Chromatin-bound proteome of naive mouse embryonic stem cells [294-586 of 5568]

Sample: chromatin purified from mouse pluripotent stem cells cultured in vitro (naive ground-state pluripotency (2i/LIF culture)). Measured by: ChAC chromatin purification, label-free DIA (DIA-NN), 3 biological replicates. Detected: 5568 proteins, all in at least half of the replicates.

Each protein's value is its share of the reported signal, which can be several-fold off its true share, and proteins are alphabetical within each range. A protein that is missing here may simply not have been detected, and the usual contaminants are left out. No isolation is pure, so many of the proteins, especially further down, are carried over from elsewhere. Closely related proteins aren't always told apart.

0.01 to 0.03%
Abt1 [Q9QYL7]: known location: nucleus and nucleolus; Acta2 [P62737]: known location: cytoplasm and cytoskeleton; Actl6a [Q9Z2N8]: known location: nucleus; Ahctf1 [Q8CJF7]: known location: chromosome and centromere; Aldoa [P05064]: known location: cytoplasm and myofibril; Anp32b [Q9EST5]: known location: nucleus; Apoe [P08226]: known location: secreted and extracellular space; Arglu1 [Q3UL36]: known location: nucleus and chromosome; Atp2a2 [O55143]: known location: endoplasmic reticulum and sarcoplasmic reticulum membrane; Atp5f1a [Q03265]: known location: mitochondrion and cell membrane; Atp5f1b [P56480]: known location: mitochondrion; Baz2a [Q91YE5]: known location: nucleus and nucleolus; Bop1 [P97452]: known location: nucleus and nucleolus; Bptf [A2A654]; Caprin1 [Q60865]: known location: cytoplasm and cytoplasmic ribonucleoprotein granule; Cbx5 [Q61686]: known location: nucleus and chromosome; Cct8 [P42932]: known location: cytoplasm and cytoskeleton; Cdca8 [Q8BHX3]: known location: nucleus and nucleolus; Cenpv [Q9CXS4]: known location: chromosome and centromere; Chtop [Q9CY57]: known location: nucleus and nucleolus; Coil [Q5SU73]: known location: nucleus and cajal body; Cpsf1 [Q9EPU4]: known location: nucleus and nucleoplasm; Cpsf2 [O35218]: known location: nucleus.
Cpsf6 [Q6NVF9]: known location: nucleus and nucleoplasm; Cpsf7 [Q8BTV2]: known location: nucleus and cytoplasm; Cstf2 [Q8BIQ5]: known location: nucleus; Cstf2t [Q8C7E9]: known location: nucleus; Cstf3 [Q99LI7]: known location: nucleus; Ctnna1 [P26231]: known location: cytoplasm and cytoskeleton; Ctnnb1 [Q02248]: known location: cytoplasm and nucleus; Ctnnbl1 [Q9CWL8]: known location: nucleus; Ctnnd1 [P30999]: known location: cell junction and adherens junction; Dazap1 [Q9JII5]: known location: cytoplasm and nucleus; Ddost [O54734]: known location: endoplasmic reticulum; Ddx10 [Q80Y44]: known location: cytoplasm and nucleus; Ddx23 [D3Z0M9]; Ddx24 [Q9ESV0]: known location: cytoplasm and nucleus; Ddx39b [Q9Z1N5]: known location: nucleus and cytoplasm; Ddx47 [Q9CWX9]: known location: nucleus and nucleolus; Ddx51 [Q6P9R1]: known location: nucleus and nucleolus; Ddx52 [Q8K301]: known location: nucleus and nucleolus; Ddx54 [Q8K4L0]: known location: nucleus and nucleolus; Dek [Q7TNV0]: known location: nucleus; Dhx37 [Q6NZL1]; Dido1 [Q8C9B9]: known location: cytoplasm and nucleus; Dnmt1 [P13864]: known location: nucleus and cytoplasm.
Dnmt3b [O88509]: known location: nucleus; Dppa2 [Q9CWH0]: known location: nucleus; Dppa4 [Q8CCG4]: known location: nucleus; Dync1h1 [Q9JHU4]: known location: cytoplasm and cytoskeleton; Eef1d [P57776]: known location: nucleus; Eef1g [Q9D8N0]; Eif2s2 [Q99L45]: known location: cytoplasm and cytosol; Eif5a [P63242]: known location: cytoplasm and nucleus; Eif6 [O55135]: known location: cytoplasm and nucleus; Emg1 [O35130]: known location: nucleus and nucleolus; Eno1 [P17182]: known location: cytoplasm and cell membrane; Ewsr1 [Q61545]: known location: nucleus and cytoplasm; Fip1l1 [Q9D824]: known location: nucleus; Fubp3 [A2AJ72]; Fyttd1 [Q91Z49]: known location: nucleus and nucleoplasm; Gatad2a [Q8CHY6]: known location: nucleus and chromosome; Gnai2 [P08752]: known location: cytoplasm and cytoskeleton; Gnl2 [Q99LH1]: known location: nucleus and nucleolus; H1-6 [Q07133]: known location: nucleus and chromosome; H2ac20/Hist2h2aa1 [Q64523]: known location: nucleus and chromosome; H2ac21 [Q64522]: known location: nucleus and chromosome; H3-5 [P02301]: known location: nucleus and chromosome; Hdac1 [O09106]: known location: nucleus.
Hells [Q60848]: known location: nucleus; Hmgb2 [P30681]: known location: nucleus and chromosome; Hmgn2 [P09602]: known location: nucleus and cytoplasm; Hnrnph3 [D3YWT1]; Hp1bp3 [Q3TEA8]: known location: nucleus and chromosome; Hsp90b1 [P08113]: known location: endoplasmic reticulum and sarcoplasmic reticulum lumen; Hspa9 [P38647]: known location: mitochondrion and nucleus; Hspe1 [Q64433]: known location: mitochondrion; Igf2bp2 [Q5SF07]: known location: nucleus and cytoplasm; Igf2bp3 [Q9CPN8]: known location: nucleus and cytoplasm; Ik [Q9Z1M8]: known location: nucleus and nucleoplasm; Incenp [Q9WU62]: known location: chromosome and centromere; Kifc1 [Q9QWT9]: known location: nucleus and cytoplasm; Kmt2b [O08550]: known location: nucleus; Knop1 [Q9Z2Q2]: known location: nucleus and nucleolus; Kpna2 [P52293]: known location: cytoplasm and nucleus; Kpnb1 [P70168]: known location: cytoplasm and nucleus; Ktn1 [Q61595]: known location: endoplasmic reticulum; Llph [Q9D945]: known location: nucleus and nucleolus; Lsm4 [Q9QXA5]: known location: nucleus; Lyar [Q08288]: known location: nucleus and nucleolus; Macroh2a2 [Q8CCK0]: known location: nucleus and chromosome; Mad1l1 [Q9WTX8]: known location: nucleus and chromosome.
Magoh/Magohb [P61327]: known location: nucleus and cytoplasm; Mcm2 [P97310]: known location: nucleus and chromosome; Mcm5 [P49718]: known location: nucleus and chromosome; Mcm6 [P97311]: known location: nucleus and chromosome; Mcm7 [Q61881]: known location: nucleus and chromosome; Mfap1a/Mfap1b [C0HKD8]: known location: nucleus; Mki67 [E9PVX6]: known location: chromosome and nucleus; Msh2 [P43247]: known location: nucleus and chromosome; Msh6 [P54276]: known location: nucleus and chromosome; Mta2 [Q9R190]: known location: nucleus; Mtrex [Q9CZU3]: known location: nucleus and nucleoplasm; Nacc1 [Q7TSZ8]: known location: nucleus and cytoplasm; Ngdn [Q9DB96]: known location: nucleus and nucleolus; Nhp2 [Q9CRB2]: known location: nucleus and nucleolus; Nip7 [Q9CXK8]: known location: nucleus and nucleolus; Noc3l [Q8VI84]: known location: nucleus and nucleolus; Noc4l [Q8BHY2]: known location: nucleus and nucleolus; Nol10 [Q5RJG1]: known location: nucleus and nucleolus; Nol7 [Q9D7Z3]: known location: nucleus and nucleolus; Nol8 [Q3UHX0]: known location: nucleus and nucleolus; Nop10 [Q9CQS2]: known location: nucleus and nucleolus; Nop53 [Q8BK35]: known location: nucleus and nucleolus; Npm3 [Q9CPP0]: known location: nucleus and nucleolus.
Nsa2 [Q9CR47]: known location: nucleus and nucleolus; Nsun2 [Q1HFZ0]: known location: nucleus and nucleolus; Nucb1 [Q02819]: known location: Golgi and cytoplasm; Nudt21 [Q9CQF3]: known location: nucleus and cytoplasm; Numa1 [E9Q7G0]: known location: nucleus and nucleoplasm; Nup107 [Q8BH74]: known location: nucleus and nuclear pore complex; Nup153 [E9Q3G8]: known location: nucleus and nuclear pore complex; Nup210 [Q9QY81]: known location: nucleus and nuclear pore complex; Nup35 [Q8R4R6]: known location: nucleus and nuclear pore complex; Nup50 [Q9JIH2]: known location: nucleus and nuclear pore complex; Nup54 [Q8BTS4]: known location: nucleus and nuclear pore complex; Nup62 [Q63850]: known location: nucleus and nuclear pore complex; Nup85 [Q8R480]: known location: nucleus and nuclear pore complex; Nup88 [Q8CEC0]: known location: nucleus and nuclear pore complex; Nup98 [Q6PFD9]: known location: nucleus and nuclear pore complex; Orc1 [Q9Z1N2]: known location: nucleus; Orc2 [Q60862]: known location: nucleus; Pak1ip1 [Q9DCE5]: known location: nucleus and nucleolus; Pcm1 [Q9R0L6]: known location: cytoplasm and cytoskeleton; Pds5b [Q4VA53]: known location: nucleus; Phb2 [O35129]: known location: mitochondrion and cytoplasm; Phf2 [Q9WTU0]: known location: nucleus and nucleolus; Plec [Q9QXS1]: known location: cytoplasm and cytoskeleton.
Plekha7 [Q3UIL6]: known location: cell junction and adherens junction; Pno1 [Q9CPS7]: known location: nucleus and nucleolus; Pogz [Q8BZH4]: known location: nucleus and chromosome; Polr1a [O35134]: known location: nucleus and nucleolus; Polr2a [P08775]: known location: nucleus and cytoplasm; Polr2b [Q8CFI7]: known location: nucleus; Ppig [A2AR02]: known location: nucleus; Ppp1ca [P62137]: known location: cytoplasm and nucleus; Ppp1cc [P63087]: known location: cytoplasm and nucleus; Ppp5c [Q60676]: known location: nucleus and cytoplasm; Pqbp1 [Q91VJ5]: known location: nucleus and cytoplasmic granule; Prpf3 [Q922U1]: known location: nucleus; Prpf31 [Q8CCF0]: known location: nucleus and cajal body; Prpf4 [Q9DAW6]: known location: nucleus; Pspc1 [Q8R326]: known location: nucleus and nucleolus; Puf60 [Q3UEB3]: known location: nucleus; Pwp2 [Q8BU03]: known location: nucleus and nucleolus; Rack1 [P68040]: known location: cell membrane and cytoplasm; Rae1 [Q8C570]: known location: cytoplasm and nucleus; Rangap1 [P46061]: known location: cytoplasm and nucleus; Rbbp4 [Q60972]: known location: nucleus and chromosome; Rbbp7 [Q60973]: known location: nucleus; Rbm10 [Q99KG3]: known location: nucleus.
Rbm17 [Q8JZX4]: known location: nucleus; Rbm19 [Q8R3C6]: known location: nucleus and nucleolus; Rbm22 [Q8BHS3]: known location: nucleus and cytoplasm; Rbm27 [Q5SFM8]: known location: cytoplasm and nucleus; Rbm28 [Q8CGC6]: known location: nucleus and nucleolus; Rbm3 [O89086]: known location: nucleus and cytoplasm; Rbm34 [Q8C5L7]: known location: nucleus and nucleolus; Rcc2 [Q8BK67]: known location: nucleus and nucleolus; Rcl1 [Q9JJT0]: known location: nucleus and nucleolus; Rexo4 [Q6PAQ4]: known location: nucleus and nucleolus; Rpf1 [Q7TND5]: known location: nucleus and nucleolus; Rpl36 [P47964]: known location: cytoplasm and cytosol; Rpl36a [P83882]: known location: cytoplasm; Rpl5 [P47962]: known location: cytoplasm and nucleus; Rplp0 [P14869]: known location: nucleus and cytoplasm; Rpn1 [Q91YQ5]: known location: endoplasmic reticulum; Rps15 [P62843]: known location: cytoplasm; Rps17 [P63276]: known location: cytoplasm and nucleus; Rps19bp1 [Q8C6B9]: known location: nucleus and nucleolus; Rps20 [P60867]: known location: cytoplasm; Rps24 [P62849]: known location: cytoplasm and nucleus; Rps27 [Q6ZWU9]: known location: cytoplasm and nucleus; Rps27l [Q6ZWY3].
Rps29 [P62274]: known location: cytoplasm and cytosol; Rrp7a [Q9D1C9]: known location: nucleus and nucleolus; Rrp8 [Q9DB85]: known location: nucleus and nucleolus; Rsl24d1 [Q99L28]: known location: nucleus and nucleolus; Sall1 [Q9ER74]: known location: nucleus; Sart1 [Q9Z315]: known location: nucleus; Sec61b [Q9CQS8]: known location: endoplasmic reticulum; Serbp1 [Q9CY58]: known location: cytoplasm and nucleus; Sf1 [Q64213]: known location: nucleus; Sf3a3 [Q9D554]: known location: nucleus; Shmt2 [Q9CZN7]: known location: mitochondrion and cytoplasm; Slc25a5 [P51881]: known location: mitochondrion and membrane; Slx9 [P58468]: known location: nucleus and nucleolus; Smarca4 [Q3TKT4]: known location: nucleus; Smarcd1 [Q61466]: known location: nucleus; Smarce1 [O54941]: known location: nucleus; Smc1a [Q9CU62]: known location: nucleus and chromosome; Smc3 [Q9CW03]: known location: nucleus and chromosome; Smpd4 [Q6ZPR5]: known location: endoplasmic reticulum and Golgi; Smu1 [Q3UKJ7]: known location: cytoplasm and nucleus; Snrnp40 [Q6PE01]: known location: nucleus; Snrnp70 [Q62376]: known location: nucleus and nucleoplasm; Snrpa1 [P57784]: known location: nucleus.
Snrpd3 [P62320]: known location: cytoplasm and cytosol; Sox2 [P48432]: known location: nucleus and cytoplasm; Sptbn1 [Q62261]: known location: cytoplasm and cytoskeleton; Srrm1 [Q52KI8]: known location: nucleus; Srrt [Q99MR6]: known location: nucleus and nucleoplasm; Srsf10 [Q9R0U0]: known location: nucleus; Srsf11 [F6RDI8]; Srsf2 [Q62093]: known location: nucleus and nucleoplasm; Srsf5 [O35326]: known location: nucleus; Srsf9 [Q9D0B0]: known location: nucleus; Ssr1 [Q9CY50]: known location: endoplasmic reticulum; Sumo1 [P63166]: known location: nucleus and cytoplasm; Sun1 [Q9D666]: known location: nucleus and cytoplasmic vesicle; Tasor [Q69ZR9]: known location: nucleus and chromosome; Tbl3 [Q8C4J7]: known location: nucleus and nucleolus; Tcof1 [O08784]: known location: nucleus and nucleolus; Tet1 [Q3URK3]: known location: nucleus and chromosome; Thoc1 [Q8R3N6]: known location: nucleus and nucleoplasm; Thoc2 [B1AZI6]: known location: nucleus and cytoplasm; Thoc3 [Q8VE80]: known location: nucleus; Tox4 [Q8BU11]: known location: nucleus and chromosome; Tpm3 [P21107]: known location: cytoplasm and cytoskeleton; Tpx2 [A2APB8]: known location: nucleus and cytoplasm.
Tra2a [Q6PFR5]: known location: nucleus; Trip12 [G5E870]: known location: nucleus and nucleoplasm; Tubb4b [P68372]: known location: cytoplasm and cytoskeleton; U2surp [Q6NV83]: known location: nucleus; Ubr2 [Q6WKZ8]: known location: nucleus and chromosome; Urb1 [Q571H0]: known location: nucleus and nucleolus; Urb2 [E9Q7L1]; Usp39 [Q3TIX9]: known location: nucleus; Utp11 [Q9CZJ1]: known location: nucleus and nucleolus; Utp6 [Q8VCY6]: known location: nucleus and nucleolus; Vdac3 [Q60931]: known location: mitochondrion and membrane; Vrk1 [Q80X41]: known location: nucleus and cytoplasm; Wbp11 [Q923D5]: known location: nucleus and cytoplasm; Wdr12 [Q9JJA4]: known location: nucleus and nucleolus; Wdr18 [Q4VBE8]: known location: nucleus and nucleolus; Wdr33 [Q8K4P0]: known location: nucleus; Wdr5 [P61965]: known location: nucleus; Wdr75 [Q3U821]: known location: nucleus and nucleolus; Wiz [O88286]: known location: nucleus; Xab2 [Q9DCD2]: known location: nucleus; Xrn2 [Q9DBR1]: known location: nucleus and nucleolus; Zfp638 [E9QML5]; Zfr [O88532]: known location: nucleus and cytoplasm.
Znf512 [Q69Z99]: known location: nucleus.

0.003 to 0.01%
Atad2b [E9Q166]; Brd1 [G5E8P1]: known location: nucleus and chromosome; Canx [P35564]: known location: endoplasmic reticulum and mitochondrion; Cct3 [P80318]: known location: cytoplasm; Cenpa [O35216]: known location: nucleus and chromosome; Ckap4 [Q8BMK4]: known location: endoplasmic reticulum and cell membrane; Ckb [Q04447]: known location: cytoplasm and cytosol; Crnkl1 [P63154]: known location: nucleus; Ctcf [Q61164]: known location: nucleus and nucleoplasm; Cwc22 [Q8C5N3]: known location: nucleus; Ddb1 [Q3U1J4]: known location: cytoplasm and nucleus; Ddx6 [P54823]: known location: cytoplasm and p-body; Esf1 [Q3V1V3]: known location: nucleus and nucleolus; Ftl1 [P29391]: known location: cytoplasm and cytoplasmic vesicle; G3bp2 [P97379]: known location: cytoplasm and stress granule.
Ints3 [Q7TPD0]: known location: nucleus and cytoplasm; Jarid2 [Q62315]: known location: nucleus; Khsrp [Q3U0V1]: known location: nucleus and cytoplasm; Kif22 [Q3V300]: known location: nucleus and cytoplasm; Luc7l3 [Q5SUF2]: known location: nucleus; Mcm3 [P25206]: known location: nucleus and chromosome; Mdc1 [Q5PSV9]: known location: nucleus and chromosome; Mga [A2AWL7]: known location: nucleus; Rab10 [P61027]: known location: cytoplasmic vesicle membrane and Golgi; Rad21 [Q61550]: known location: nucleus and chromosome; Rbm15 [Q0VBL3]: known location: nucleus and nucleoplasm; Rbpms2 [Q8VC52]: known location: cytoplasm and nucleus; Rpsa [P14206]: known location: cell membrane and cytoplasm; Smc2 [Q8CG48]: known location: nucleus and cytoplasm; Spout1 [Q3UHX9]: known location: cytoplasm and cytoskeleton.
Srcap [A0A087WNL7]; Srfbp1 [Q9CZ91]: known location: cytoplasm and perinuclear region; Supt16 [G3X956]; Supt6h [Q62383]: known location: nucleus; Tfip11 [Q9ERA6]: known location: cytoplasm and nucleus; Tubb2b [Q9CWF2]: known location: cytoplasm and cytoskeleton; Zc3h18 [Q0P678]: known location: nucleus; Zmym4 [A2A791]; Znf518b [B2RRE4]: known location: nucleus.